# Protein content of human monocyte-derived mature dendritic cells 8 hours after HSV-2 infection [1-176 of 3875]

Dendritic cells were derived from human blood monocytes with GM-CSF and IL-4 and matured with IL-1β, IL-6, TNF-α and prostaglandin E2. They were then infected with herpes simplex virus type 2 at a multiplicity of 5 and collected 8 hours later. Spectra were searched against human and HSV-1 sequences only, so HSV-2 proteins can be recognised only through peptides they share with HSV-1.

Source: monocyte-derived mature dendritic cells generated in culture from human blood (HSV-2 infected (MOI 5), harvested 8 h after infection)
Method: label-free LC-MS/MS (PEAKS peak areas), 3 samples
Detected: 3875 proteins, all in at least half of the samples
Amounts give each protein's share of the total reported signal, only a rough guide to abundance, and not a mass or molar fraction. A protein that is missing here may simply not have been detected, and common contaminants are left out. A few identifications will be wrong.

{"rank": 1, "gene_name": "TXN", "protein_id": "P10599", "organism": "Homo sapiens", "share (ppm)": 34000}
{"rank": 2, "gene_name": "TGM2", "protein_id": "P21980", "organism": "Homo sapiens", "share (ppm)": 16000}
{"rank": 3, "gene_name": "S100A9", "protein_id": "P06702", "organism": "Homo sapiens", "share (ppm)": 15000}
{"rank": 4, "gene_name": "EEF1A1", "protein_id": "P68104", "organism": "Homo sapiens", "share (ppm)": 14000}
{"rank": 5, "gene_name": "GAPDH", "protein_id": "P04406", "organism": "Homo sapiens", "share (ppm)": 13000}
{"rank": 6, "gene_name": "PFN1", "protein_id": "P07737", "organism": "Homo sapiens", "share (ppm)": 13000}
{"rank": 7, "gene_name": "CFL1", "protein_id": "P23528", "organism": "Homo sapiens", "share (ppm)": 13000}
{"rank": 8, "gene_name": "ENO1", "protein_id": "P06733", "organism": "Homo sapiens", "share (ppm)": 13000}
{"rank": 9, "gene_name": "FABP5", "protein_id": "Q01469", "organism": "Homo sapiens", "share (ppm)": 12000}
{"rank": 10, "gene_name": "S100A8", "protein_id": "P05109", "organism": "Homo sapiens", "share (ppm)": 11000}
{"rank": 11, "gene_name": "PKM", "protein_id": "P14618", "organism": "Homo sapiens", "share (ppm)": 11000}
{"rank": 12, "gene_name": "FSCN1", "protein_id": "Q16658", "organism": "Homo sapiens", "share (ppm)": 8300}
{"rank": 13, "gene_name": "LGALS1", "protein_id": "P09382", "organism": "Homo sapiens", "share (ppm)": 8200}
{"rank": 14, "gene_name": "CSTB", "protein_id": "P04080", "organism": "Homo sapiens", "share (ppm)": 8200}
{"rank": 15, "gene_name": "LCP1", "protein_id": "P13796", "organism": "Homo sapiens", "share (ppm)": 8000}
{"rank": 16, "gene_name": "PPIA", "protein_id": "P62937", "organism": "Homo sapiens", "share (ppm)": 6800}
{"rank": 17, "gene_name": "PGD", "protein_id": "P52209", "organism": "Homo sapiens", "share (ppm)": 6300}
{"rank": 18, "gene_name": "B2M", "protein_id": "P61769", "organism": "Homo sapiens", "share (ppm)": 6300}
{"rank": 19, "gene_name": "TUBB", "protein_id": "P07437", "organism": "Homo sapiens", "share (ppm)": 6100}
{"rank": 20, "gene_name": "ALDOA", "protein_id": "P04075", "organism": "Homo sapiens", "share (ppm)": 5600}
{"rank": 21, "gene_name": "RPS27A", "protein_id": "P62979", "organism": "Homo sapiens", "share (ppm)": 5500}
{"rank": 22, "gene_name": "YWHAZ", "protein_id": "P63104", "organism": "Homo sapiens", "share (ppm)": 5400}
{"rank": 23, "gene_name": "CALR", "protein_id": "P27797", "organism": "Homo sapiens", "share (ppm)": 5200}
{"rank": 24, "gene_name": "GSTP1", "protein_id": "P09211", "organism": "Homo sapiens", "share (ppm)": 5100}
{"rank": 25, "gene_name": "FABP4", "protein_id": "P15090", "organism": "Homo sapiens", "share (ppm)": 5100}
{"rank": 26, "gene_name": "HSPA8", "protein_id": "P11142", "organism": "Homo sapiens", "share (ppm)": 5000}
{"rank": 27, "gene_name": "CAP1", "protein_id": "Q01518", "organism": "Homo sapiens", "share (ppm)": 5000}
{"rank": 28, "gene_name": "COTL1", "protein_id": "Q14019", "organism": "Homo sapiens", "share (ppm)": 4600}
{"rank": 29, "gene_name": "SH3BGRL3", "protein_id": "Q9H299", "organism": "Homo sapiens", "share (ppm)": 4500}
{"rank": 30, "gene_name": "ANXA5", "protein_id": "P08758", "organism": "Homo sapiens", "share (ppm)": 4300}
{"rank": 31, "gene_name": "ALOX15", "protein_id": "P16050", "organism": "Homo sapiens", "share (ppm)": 4200}
{"rank": 32, "gene_name": "FBP1", "protein_id": "P09467", "organism": "Homo sapiens", "share (ppm)": 4200}
{"rank": 33, "gene_name": "TPI1", "protein_id": "P60174", "organism": "Homo sapiens", "share (ppm)": 4100}
{"rank": 34, "gene_name": "PGK1", "protein_id": "P00558", "organism": "Homo sapiens", "share (ppm)": 4000}
{"rank": 35, "gene_name": "HSP90AB1", "protein_id": "P08238", "organism": "Homo sapiens", "share (ppm)": 4000}
{"rank": 36, "gene_name": "TKT", "protein_id": "P29401", "organism": "Homo sapiens", "share (ppm)": 3900}
{"rank": 37, "gene_name": "MYH9", "protein_id": "P35579", "organism": "Homo sapiens", "share (ppm)": 3700}
{"rank": 38, "gene_name": "S100A11", "protein_id": "P31949", "organism": "Homo sapiens", "share (ppm)": 3700}
{"rank": 39, "gene_name": "HSP90AA1", "protein_id": "P07900", "organism": "Homo sapiens", "share (ppm)": 3500}
{"rank": 40, "gene_name": "G6PD", "protein_id": "P11413", "organism": "Homo sapiens", "share (ppm)": 3500}
{"rank": 41, "gene_name": "PSAP", "protein_id": "P07602", "organism": "Homo sapiens", "share (ppm)": 3500}
{"rank": 42, "gene_name": "TAGLN2", "protein_id": "P37802", "organism": "Homo sapiens", "share (ppm)": 3500}
{"rank": 43, "gene_name": "WARS1", "protein_id": "P23381", "organism": "Homo sapiens", "share (ppm)": 3500}
{"rank": 44, "gene_name": "ANXA2", "protein_id": "P07355", "organism": "Homo sapiens", "share (ppm)": 3200}
{"rank": 45, "gene_name": "HSPA5", "protein_id": "P11021", "organism": "Homo sapiens", "share (ppm)": 3200}
{"rank": 46, "gene_name": "ARHGDIB", "protein_id": "P52566", "organism": "Homo sapiens", "share (ppm)": 3200}
{"rank": 47, "gene_name": "ACTR3", "protein_id": "P61158", "organism": "Homo sapiens", "share (ppm)": 3100}
{"rank": 48, "gene_name": "PGAM1", "protein_id": "P18669", "organism": "Homo sapiens", "share (ppm)": 3100}
{"rank": 49, "gene_name": "PDIA3", "protein_id": "P30101", "organism": "Homo sapiens", "share (ppm)": 3000}
{"rank": 50, "gene_name": "FBP2", "protein_id": "O00757", "organism": "Homo sapiens", "share (ppm)": 3000}
{"rank": 51, "gene_name": "HNRNPA2B1", "protein_id": "P22626", "organism": "Homo sapiens", "share (ppm)": 2900}
{"rank": 52, "gene_name": "PRDX1", "protein_id": "Q06830", "organism": "Homo sapiens", "share (ppm)": 2900}
{"rank": 53, "gene_name": "ATP5F1B", "protein_id": "P06576", "organism": "Homo sapiens", "share (ppm)": 2900}
{"rank": 54, "gene_name": "AHNAK", "protein_id": "Q09666", "organism": "Homo sapiens", "share (ppm)": 2800}
{"rank": 55, "gene_name": "WDR1", "protein_id": "O75083", "organism": "Homo sapiens", "share (ppm)": 2800}
{"rank": 56, "gene_name": "ANXA1", "protein_id": "P04083", "organism": "Homo sapiens", "share (ppm)": 2800}
{"rank": 57, "gene_name": "DBI", "protein_id": "A0A0A0MTI5", "organism": "Homo sapiens", "share (ppm)": 2700}
{"rank": 58, "gene_name": "CALM2", "protein_id": "H0Y7A7", "organism": "Homo sapiens", "share (ppm)": 2700}
{"rank": 59, "gene_name": "LGALS3", "protein_id": "P17931", "organism": "Homo sapiens", "share (ppm)": 2600}
{"rank": 60, "gene_name": "HSPA1B", "protein_id": "P0DMV9", "organism": "Homo sapiens", "share (ppm)": 2600}
{"rank": 61, "gene_name": "TALDO1", "protein_id": "P37837", "organism": "Homo sapiens", "share (ppm)": 2600}
{"rank": 62, "gene_name": "FKBP1A", "protein_id": "P62942", "organism": "Homo sapiens", "share (ppm)": 2500}
{"rank": 63, "gene_name": "ATP5F1A", "protein_id": "P25705", "organism": "Homo sapiens", "share (ppm)": 2500}
{"rank": 64, "gene_name": "CAPG", "protein_id": "P40121", "organism": "Homo sapiens", "share (ppm)": 2500}
{"rank": 65, "gene_name": "YWHAQ", "protein_id": "P27348", "organism": "Homo sapiens", "share (ppm)": 2400}
{"rank": 66, "gene_name": "HLA-DRA", "protein_id": "P01903", "organism": "Homo sapiens", "share (ppm)": 2400}
{"rank": 67, "gene_name": "DPYSL2", "protein_id": "Q16555", "organism": "Homo sapiens", "share (ppm)": 2400}
{"rank": 68, "gene_name": "MYL6", "protein_id": "G8JLA2", "organism": "Homo sapiens", "share (ppm)": 2300}
{"rank": 69, "gene_name": "DKFZp686J1372", "protein_id": "Q5HYB6", "organism": "Homo sapiens", "share (ppm)": 2200}
{"rank": 70, "gene_name": "H2BC13", "protein_id": "Q99880", "organism": "Homo sapiens", "share (ppm)": 2200}
{"rank": 71, "gene_name": "MARCKS", "protein_id": "P29966", "organism": "Homo sapiens", "share (ppm)": 2200}
{"rank": 72, "gene_name": "HSP90B1", "protein_id": "P14625", "organism": "Homo sapiens", "share (ppm)": 2200}
{"rank": 73, "gene_name": "S100A10", "protein_id": "P60903", "organism": "Homo sapiens", "share (ppm)": 2200}
{"rank": 74, "gene_name": "CLIC1", "protein_id": "O00299", "organism": "Homo sapiens", "share (ppm)": 2100}
{"rank": 75, "gene_name": "MSN", "protein_id": "P26038", "organism": "Homo sapiens", "share (ppm)": 2100}
{"rank": 76, "gene_name": "HNRNPA1", "protein_id": "P09651", "organism": "Homo sapiens", "share (ppm)": 2100}
{"rank": 77, "gene_name": "P4HB", "protein_id": "P07237", "organism": "Homo sapiens", "share (ppm)": 2100}
{"rank": 78, "gene_name": "TPM4", "protein_id": "P67936", "organism": "Homo sapiens", "share (ppm)": 2100}
{"rank": 79, "gene_name": "CRIP1", "protein_id": "P50238", "organism": "Homo sapiens", "share (ppm)": 2100}
{"rank": 80, "gene_name": "S100A4", "protein_id": "P26447", "organism": "Homo sapiens", "share (ppm)": 2100}
{"rank": 81, "gene_name": "HSPD1", "protein_id": "P10809", "organism": "Homo sapiens", "share (ppm)": 2100}
{"rank": 82, "gene_name": "YWHAE", "protein_id": "P62258", "organism": "Homo sapiens", "share (ppm)": 2100}
{"rank": 83, "gene_name": "EEF2", "protein_id": "P13639", "organism": "Homo sapiens", "share (ppm)": 2000}
{"rank": 84, "gene_name": "ANXA6", "protein_id": "P08133", "organism": "Homo sapiens", "share (ppm)": 2000}
{"rank": 85, "gene_name": "GNAI2", "protein_id": "P04899", "organism": "Homo sapiens", "share (ppm)": 2000}
{"rank": 86, "gene_name": "GDI2", "protein_id": "P50395", "organism": "Homo sapiens", "share (ppm)": 1900}
{"rank": 87, "gene_name": "PSME1", "protein_id": "Q06323", "organism": "Homo sapiens", "share (ppm)": 1900}
{"rank": 88, "gene_name": "LSP1", "protein_id": "P33241", "organism": "Homo sapiens", "share (ppm)": 1800}
{"rank": 89, "gene_name": "ACTR2", "protein_id": "P61160", "organism": "Homo sapiens", "share (ppm)": 1800}
{"rank": 90, "gene_name": "MYL12A", "protein_id": "P19105", "organism": "Homo sapiens", "share (ppm)": 1800}
{"rank": 91, "gene_name": "ZYX", "protein_id": "Q15942", "organism": "Homo sapiens", "share (ppm)": 1800}
{"rank": 92, "gene_name": "SOD2", "protein_id": "A0A0C4DFU2", "organism": "Homo sapiens", "share (ppm)": 1800}
{"rank": 93, "gene_name": "LDHA", "protein_id": "P00338", "organism": "Homo sapiens", "share (ppm)": 1800}
{"rank": 94, "gene_name": "RIR1", "protein_id": "P08543", "organism": "Human herpesvirus 1", "share (ppm)": 1800}
{"rank": 95, "gene_name": "PDIA6", "protein_id": "Q15084", "organism": "Homo sapiens", "share (ppm)": 1700}
{"rank": 96, "gene_name": "HNRNPU", "protein_id": "Q00839", "organism": "Homo sapiens", "share (ppm)": 1700}
{"rank": 97, "gene_name": "VIM", "protein_id": "P08670", "organism": "Homo sapiens", "share (ppm)": 1700}
{"rank": 98, "gene_name": "SLC25A3", "protein_id": "F8VVM2", "organism": "Homo sapiens", "share (ppm)": 1700}
{"rank": 99, "gene_name": "YWHAG", "protein_id": "P61981", "organism": "Homo sapiens", "share (ppm)": 1700}
{"rank": 100, "gene_name": "PCBP1", "protein_id": "Q15365", "organism": "Homo sapiens", "share (ppm)": 1600}
{"rank": 101, "gene_name": "RPLP2", "protein_id": "P05387", "organism": "Homo sapiens", "share (ppm)": 1600}
{"rank": 102, "gene_name": "CKB", "protein_id": "P12277", "organism": "Homo sapiens", "share (ppm)": 1600}
{"rank": 103, "gene_name": "CORO1A", "protein_id": "P31146", "organism": "Homo sapiens", "share (ppm)": 1600}
{"rank": 104, "gene_name": "MDH2", "protein_id": "P40926", "organism": "Homo sapiens", "share (ppm)": 1600}
{"rank": 105, "gene_name": "LASP1", "protein_id": "Q14847", "organism": "Homo sapiens", "share (ppm)": 1600}
{"rank": 106, "gene_name": "CANX", "protein_id": "P27824", "organism": "Homo sapiens", "share (ppm)": 1600}
{"rank": 107, "gene_name": "ICP4", "protein_id": "P08392", "organism": "Human herpesvirus 1", "share (ppm)": 1600}
{"rank": 108, "gene_name": "CD44", "protein_id": "P16070", "organism": "Homo sapiens", "share (ppm)": 1600}
{"rank": 109, "gene_name": "VCP", "protein_id": "P55072", "organism": "Homo sapiens", "share (ppm)": 1500}
{"rank": 110, "gene_name": "HNRNPC", "protein_id": "B4DY08", "organism": "Homo sapiens", "share (ppm)": 1500}
{"rank": 111, "gene_name": "CUL4B", "protein_id": "Q13620", "organism": "Homo sapiens", "share (ppm)": 1500}
{"rank": 112, "gene_name": "RNH1", "protein_id": "P13489", "organism": "Homo sapiens", "share (ppm)": 1500}
{"rank": 113, "gene_name": "IDH1", "protein_id": "O75874", "organism": "Homo sapiens", "share (ppm)": 1500}
{"rank": 114, "gene_name": "ARPC1B", "protein_id": "O15143", "organism": "Homo sapiens", "share (ppm)": 1500}
{"rank": 115, "gene_name": "PLEK", "protein_id": "P08567", "organism": "Homo sapiens", "share (ppm)": 1500}
{"rank": 116, "gene_name": "CAPZA1", "protein_id": "P52907", "organism": "Homo sapiens", "share (ppm)": 1400}
{"rank": 117, "gene_name": "TYMP", "protein_id": "P19971", "organism": "Homo sapiens", "share (ppm)": 1400}
{"rank": 118, "gene_name": "HNRNPA3", "protein_id": "P51991", "organism": "Homo sapiens", "share (ppm)": 1400}
{"rank": 119, "gene_name": "ARPC4", "protein_id": "P59998", "organism": "Homo sapiens", "share (ppm)": 1400}
{"rank": 120, "gene_name": "PSME2", "protein_id": "Q9UL46", "organism": "Homo sapiens", "share (ppm)": 1400}
{"rank": 121, "gene_name": "RAN", "protein_id": "J3KQE5", "organism": "Homo sapiens", "share (ppm)": 1400}
{"rank": 122, "gene_name": "TLN1", "protein_id": "Q9Y490", "organism": "Homo sapiens", "share (ppm)": 1400}
{"rank": 123, "gene_name": "RPSA", "protein_id": "C9J9K3", "organism": "Homo sapiens", "share (ppm)": 1400}
{"rank": 124, "gene_name": "ARPC5", "protein_id": "O15511", "organism": "Homo sapiens", "share (ppm)": 1400}
{"rank": 125, "gene_name": "BLVRB", "protein_id": "P30043", "organism": "Homo sapiens", "share (ppm)": 1300}
{"rank": 126, "gene_name": "PPIB", "protein_id": "P23284", "organism": "Homo sapiens", "share (ppm)": 1300}
{"rank": 127, "gene_name": "GPI", "protein_id": "A0A0A0MTS2", "organism": "Homo sapiens", "share (ppm)": 1300}
{"rank": 128, "gene_name": "EIF5A", "protein_id": "P63241", "organism": "Homo sapiens", "share (ppm)": 1300}
{"rank": 129, "gene_name": "GSTO1", "protein_id": "P78417", "organism": "Homo sapiens", "share (ppm)": 1300}
{"rank": 130, "gene_name": "RRAGA", "protein_id": "Q7L523", "organism": "Homo sapiens", "share (ppm)": 1200}
{"rank": 131, "gene_name": "PARK7", "protein_id": "Q99497", "organism": "Homo sapiens", "share (ppm)": 1200}
{"rank": 132, "gene_name": "TRAF1", "protein_id": "Q13077", "organism": "Homo sapiens", "share (ppm)": 1200}
{"rank": 133, "gene_name": "CAPZB", "protein_id": "B1AK88", "organism": "Homo sapiens", "share (ppm)": 1200}
{"rank": 134, "gene_name": "RAB7A", "protein_id": "P51149", "organism": "Homo sapiens", "share (ppm)": 1200}
{"rank": 135, "gene_name": "SERPINB1", "protein_id": "P30740", "organism": "Homo sapiens", "share (ppm)": 1200}
{"rank": 136, "gene_name": "ARPC3", "protein_id": "O15145", "organism": "Homo sapiens", "share (ppm)": 1100}
{"rank": 137, "gene_name": "PRDX3", "protein_id": "P30048", "organism": "Homo sapiens", "share (ppm)": 1100}
{"rank": 138, "gene_name": "CLTC", "protein_id": "A0A087WVQ6", "organism": "Homo sapiens", "share (ppm)": 1100}
{"rank": 139, "gene_name": "SAMHD1", "protein_id": "Q9Y3Z3", "organism": "Homo sapiens", "share (ppm)": 1100}
{"rank": 140, "gene_name": "MRC1", "protein_id": "P22897", "organism": "Homo sapiens", "share (ppm)": 1100}
{"rank": 141, "gene_name": "PRDX6", "protein_id": "P30041", "organism": "Homo sapiens", "share (ppm)": 1100}
{"rank": 142, "gene_name": "ARPC2", "protein_id": "O15144", "organism": "Homo sapiens", "share (ppm)": 1100}
{"rank": 143, "gene_name": "CAT", "protein_id": "P04040", "organism": "Homo sapiens", "share (ppm)": 1100}
{"rank": 144, "gene_name": "ARHGDIA", "protein_id": "P52565", "organism": "Homo sapiens", "share (ppm)": 1100}
{"rank": 145, "gene_name": "HNRNPD", "protein_id": "Q14103", "organism": "Homo sapiens", "share (ppm)": 1100}
{"rank": 146, "gene_name": "gD", "protein_id": "Q69091", "organism": "Human herpesvirus 1", "share (ppm)": 1100}
{"rank": 147, "gene_name": "gE", "protein_id": "P04488", "organism": "Human herpesvirus 1", "share (ppm)": 1100}
{"rank": 148, "gene_name": "DUT", "protein_id": "P10234", "organism": "Human herpesvirus 1", "share (ppm)": 1000}
{"rank": 149, "gene_name": "IDO1", "protein_id": "P14902", "organism": "Homo sapiens", "share (ppm)": 1000}
{"rank": 150, "gene_name": "ANXA11", "protein_id": "P50995", "organism": "Homo sapiens", "share (ppm)": 1000}
{"rank": 151, "gene_name": "BASP1", "protein_id": "P80723", "organism": "Homo sapiens", "share (ppm)": 1000}
{"rank": 152, "gene_name": "HMGB1", "protein_id": "P09429", "organism": "Homo sapiens", "share (ppm)": 1000}
{"rank": 153, "gene_name": "UBA1", "protein_id": "P22314", "organism": "Homo sapiens", "share (ppm)": 1000}
{"rank": 154, "gene_name": "YWHAB", "protein_id": "P31946", "organism": "Homo sapiens", "share (ppm)": 1000}
{"rank": 155, "gene_name": "IFI30", "protein_id": "P13284", "organism": "Homo sapiens", "share (ppm)": 1000}
{"rank": 156, "gene_name": "ALDH2", "protein_id": "P05091", "organism": "Homo sapiens", "share (ppm)": 1000}
{"rank": 157, "gene_name": "STIP1", "protein_id": "P31948", "organism": "Homo sapiens", "share (ppm)": 1000}
{"rank": 158, "gene_name": "ATP6V1A", "protein_id": "P38606", "organism": "Homo sapiens", "share (ppm)": 1000}
{"rank": 159, "gene_name": "FERMT3", "protein_id": "Q86UX7", "organism": "Homo sapiens", "share (ppm)": 990}
{"rank": 160, "gene_name": "ALDOC", "protein_id": "P09972", "organism": "Homo sapiens", "share (ppm)": 990}
{"rank": 161, "gene_name": "PRKCSH", "protein_id": "K7ELL7", "organism": "Homo sapiens", "share (ppm)": 990}
{"rank": 162, "gene_name": "UL49", "protein_id": "P10233", "organism": "Human herpesvirus 1", "share (ppm)": 990}
{"rank": 163, "gene_name": "UL42", "protein_id": "P10226", "organism": "Human herpesvirus 1", "share (ppm)": 980}
{"rank": 164, "gene_name": "EEF1G", "protein_id": "P26641", "organism": "Homo sapiens", "share (ppm)": 980}
{"rank": 165, "gene_name": "LAMP1", "protein_id": "P11279", "organism": "Homo sapiens", "share (ppm)": 960}
{"rank": 166, "gene_name": "HSPA9", "protein_id": "P38646", "organism": "Homo sapiens", "share (ppm)": 950}
{"rank": 167, "gene_name": "LAP3", "protein_id": "P28838", "organism": "Homo sapiens", "share (ppm)": 950}
{"rank": 168, "gene_name": "RPN2", "protein_id": "P04844", "organism": "Homo sapiens", "share (ppm)": 950}
{"rank": 169, "gene_name": "OSTF1", "protein_id": "Q92882", "organism": "Homo sapiens", "share (ppm)": 940}
{"rank": 170, "gene_name": "PTGES3", "protein_id": "Q15185", "organism": "Homo sapiens", "share (ppm)": 940}
{"rank": 171, "gene_name": "CDC42", "protein_id": "P60953", "organism": "Homo sapiens", "share (ppm)": 940}
{"rank": 172, "gene_name": "ERP29", "protein_id": "P30040", "organism": "Homo sapiens", "share (ppm)": 930}
{"rank": 173, "gene_name": "ARL6IP5", "protein_id": "O75915", "organism": "Homo sapiens", "share (ppm)": 930}
{"rank": 174, "gene_name": "LDHB", "protein_id": "P07195", "organism": "Homo sapiens", "share (ppm)": 920}
{"rank": 175, "gene_name": "NAA15", "protein_id": "Q9BXJ9", "organism": "Homo sapiens", "share (ppm)": 910}
{"rank": 176, "gene_name": "GNB1", "protein_id": "P62873", "organism": "Homo sapiens", "share (ppm)": 900}

Host proteins typical of monocyte-derived dendritic cells dominate the top of the list. These include glycolytic enzymes, S100A8/S100A9, cofilin, profilin, fascin, galectin-1 and transglutaminase 2.